== f10, coagulation factor X, Danio rerio [F1QLC3] ==

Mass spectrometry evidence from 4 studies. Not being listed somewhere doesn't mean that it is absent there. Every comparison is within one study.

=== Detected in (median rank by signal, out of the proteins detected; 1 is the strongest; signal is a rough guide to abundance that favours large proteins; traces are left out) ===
* atrium [#1500 of 5300 (1 study)]
* ventricle [#2100 of 5000 (1 study)]
* sperm [#2300 of 4700 (1 study)]
* larval trunk [#3300 of 6800 (1 study)]
* liver [#3400 of 5200 (1 study)]